Dnajb13 DnaJ homolog subfamily B member 13, Mus musculus

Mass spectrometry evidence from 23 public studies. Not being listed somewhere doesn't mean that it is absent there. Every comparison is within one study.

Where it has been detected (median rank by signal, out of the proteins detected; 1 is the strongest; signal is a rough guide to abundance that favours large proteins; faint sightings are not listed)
sperm [#900 of 4600 (2 studies, 850 to 950)]
round spermatids [#1200 of 6100 (2 studies, 1100 to 1300)]
testis [#1500 of 4400 (7 studies, 840 to 2200)]
alveolar type 2 cells [#2100 of 3700 (1 study)]
lung [#4000 of 7900 (3 studies, 3400 to 4700)]
astrocytes [#4300 of 6800 (2 studies, 3900 to 4700)]
brain endothelial cells [#4800 of 7200 (1 study)]
forebrain [#5000 of 7600 (1 study)]
CD4+ T cells [#4900 of 7100 (1 study)]

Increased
cultured dorsal root ganglion explants of adult wild-type mice | oxaliplatin (50 uM, 48 h) vs vehicle | 1.8-fold (n=4)
sorted male germ cells from mouse testis | round spermatids vs late diplotene spermatocytes | 2.7-fold (n=3)
sorted male germ cells from mouse testis | zygotene vs leptotene spermatocytes | 6.8-fold (n=3)
sorted male germ cells from mouse testis | early diplotene vs late pachytene spermatocytes | 1.9-fold (n=3)

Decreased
sorted male germ cells from mouse testis | early pachytene vs zygotene spermatocytes | 3.2-fold (n=3)
testis of 11-month-old male mice | human aromatase overexpression (AROM+) vs wild type | 4.2-fold (n=3)
testes of adult mice | Mov10l1 conditional knockout vs littermate control | 5.5-fold (n=5)
testis of six-week-old male C57 mice | NHWD870 (4 mg/kg, 3 weeks) vs untreated | 1.4-fold (n=3)

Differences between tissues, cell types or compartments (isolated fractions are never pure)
Mus musculus nuclear extract | lung vs liver, ZT7 | quantified only in Lung ZT7 (n=3)